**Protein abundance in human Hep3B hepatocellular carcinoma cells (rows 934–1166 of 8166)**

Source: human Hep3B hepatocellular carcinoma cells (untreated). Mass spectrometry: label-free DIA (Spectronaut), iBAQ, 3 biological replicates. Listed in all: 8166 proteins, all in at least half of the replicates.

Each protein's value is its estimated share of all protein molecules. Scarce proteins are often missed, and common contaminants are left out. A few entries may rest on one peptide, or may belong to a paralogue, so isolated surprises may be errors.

RABIF: 110 ppm; DLST: 110 ppm; FUBP3: 110 ppm; TOLLIP: 110 ppm; ATP5PB: 110 ppm; PAFAH1B1: 110 ppm; DLD: 110 ppm; RRM1: 110 ppm; GRB2: 110 ppm; YKT6: 110 ppm.
SAP18: 110 ppm; ITPA: 110 ppm; UBAP2L: 110 ppm; SDHB: 110 ppm; TST: 110 ppm; GMFB: 110 ppm; RBX1: 110 ppm; COPG1: 110 ppm; GIPC1: 110 ppm; GRPEL1: 110 ppm.
HIGD1A: 110 ppm; CFL2: 110 ppm; TOMM40: 110 ppm; IARS1: 110 ppm; SCAMP3: 110 ppm; TOMM70: 110 ppm; CHMP2A: 110 ppm; COPS8: 110 ppm; SEC61B: 110 ppm; IGF2BP2: 110 ppm.
ABCE1: 110 ppm; RPRD1B: 110 ppm; GNPDA1: 110 ppm; GORASP2: 110 ppm; AP2M1: 110 ppm; NDUFA8: 110 ppm; TXNDC9: 110 ppm; AP1M1: 110 ppm; TJP2: 110 ppm; SRPRB: 110 ppm.
ENY2: 110 ppm; ATXN2L: 110 ppm; GRHPR: 110 ppm; DDAH1: 100 ppm; AKR1A1: 100 ppm; UBQLN1: 100 ppm; PNN: 100 ppm; STT3A: 100 ppm; MRPL12: 100 ppm; PSMD1: 100 ppm.
BAX: 100 ppm; GALK1: 100 ppm; ATXN10: 100 ppm; PNPO: 100 ppm; IDI1: 100 ppm; COQ6: 100 ppm; AK1: 100 ppm; ACO2: 100 ppm; PFDN4: 100 ppm; SMAP: 100 ppm.
DNAJC9: 100 ppm; PQBP1: 100 ppm; LUC7L2: 100 ppm; FARSB: 100 ppm; TMED5: 100 ppm; NES: 100 ppm; LETM1: 100 ppm; NOP56: 100 ppm; PTRH2: 100 ppm; HIBADH: 100 ppm.
NOP2: 100 ppm; SNRPC: 100 ppm; TIMM44: 100 ppm; SUMF2: 100 ppm; MYO1C: 100 ppm; HP1BP3: 99 ppm; EIF1AX: 99 ppm; PFDN6: 99 ppm; IPO9: 98 ppm; CYC1: 98 ppm.
SSR3: 98 ppm; PDCD10: 98 ppm; ERLIN2: 98 ppm; ANXA7: 98 ppm; TGFBR2: 98 ppm; PACSIN2: 98 ppm; IARS2: 97 ppm; SEC11A: 97 ppm; PPP1R2: 97 ppm; GCHFR: 97 ppm.
CCDC124: 97 ppm; SAFB2: 97 ppm; CAMK2D: 97 ppm; PGM3: 97 ppm; ECH1: 97 ppm; ESD: 97 ppm; STK24: 97 ppm; APMAP: 96 ppm; COMT: 96 ppm; BSG: 96 ppm.
SFXN1: 96 ppm; NTPCR: 96 ppm; DDX6: 96 ppm; DNPH1: 96 ppm; DPM3: 96 ppm; CAD: 96 ppm; CHCHD3: 95 ppm; CRK: 95 ppm; TOP2A: 95 ppm; BOP1: 95 ppm.
ADSL: 95 ppm; COTL1: 95 ppm; CDC5L: 95 ppm; SRM: 94 ppm; GNB1: 94 ppm; SPR: 94 ppm; MICOS13: 94 ppm; HNRNPUL1: 94 ppm; GNAS: 94 ppm; APEH: 94 ppm.
PDZK1: 93 ppm; GSTM3: 93 ppm; S100A10: 93 ppm; EPHX1: 93 ppm; STAT1: 93 ppm; RAB2A: 93 ppm; DDB1: 93 ppm; IMP4: 93 ppm; FARSA: 93 ppm; STX7: 92 ppm.
DDX46: 92 ppm; OSTC: 92 ppm; SCP2: 92 ppm; MVD: 92 ppm; SUCLG2: 92 ppm; BAG2: 91 ppm; TOM1: 91 ppm; MIX23: 91 ppm; TTLL12: 91 ppm; PEA15: 91 ppm.
SF3A2: 91 ppm; PLPBP: 91 ppm; TECR: 91 ppm; NDUFA13: 91 ppm; BLVRB: 91 ppm; ACADM: 91 ppm; CCAR2: 91 ppm; ATG12: 90 ppm; FBLIM1: 90 ppm; RAB1A: 90 ppm.
SEC23A: 90 ppm; HDAC1: 90 ppm; ADI1: 90 ppm; GNAI1: 90 ppm; SHMT1: 90 ppm; SCCPDH: 90 ppm; CLTB: 89 ppm; VPS26A: 89 ppm; NUDT4: 89 ppm; CKS1B: 89 ppm.
KIF5B: 89 ppm; ACAA1: 89 ppm; CRYZ: 89 ppm; PPP1R14B: 89 ppm; FXR1: 89 ppm; AHNAK: 89 ppm; GFUS: 88 ppm; EXOSC6: 88 ppm; NUCKS1: 88 ppm; RBPMS: 88 ppm.
PRMT5: 88 ppm; MACROH2A2: 88 ppm; MTTP: 88 ppm; SEPTIN10: 88 ppm; PPM1G: 88 ppm; NXN: 88 ppm; LIN7A: 88 ppm; SNRNP40: 87 ppm; PHF5A: 87 ppm; ILK: 87 ppm.
SNX12: 87 ppm; NAXE: 87 ppm; MOGS: 87 ppm; NAPRT: 87 ppm; UGGT1: 87 ppm; SALL2: 86 ppm; ARID3A: 86 ppm; HEXIM1: 86 ppm; ARL6IP5: 86 ppm; RBP1: 86 ppm.
TPR: 86 ppm; CCDC50: 85 ppm; WARS1: 85 ppm; RECQL: 85 ppm; DDX42: 85 ppm; NIT2: 85 ppm; HK2: 85 ppm; COMMD5: 85 ppm; PDHA1: 85 ppm; CBR1: 85 ppm.
GET4: 85 ppm; MESD: 85 ppm; LMAN1: 85 ppm; CHMP4B: 85 ppm; EPB41L2: 84 ppm; HERC4: 84 ppm; PRPF8: 84 ppm; ATP6V1E1: 84 ppm; FKBP10: 84 ppm; SNRNP200: 84 ppm.
MSN: 84 ppm; CDK4: 84 ppm; SRSF5: 84 ppm; ADAR: 84 ppm; ECHDC1: 83 ppm; ARFGAP2: 83 ppm; PPP1R7: 83 ppm; CLIC4: 83 ppm; PPIF: 83 ppm; TIPRL: 83 ppm.
PLEC: 83 ppm; RELA: 83 ppm; ACO1: 83 ppm; CTNNB1: 83 ppm; CBX1: 83 ppm; CSK: 83 ppm; MRPS7: 82 ppm; GAR1: 82 ppm; BCCIP: 82 ppm; POLDIP3: 82 ppm.
UBE2V2: 82 ppm; SEC31A: 82 ppm; PDXK: 82 ppm.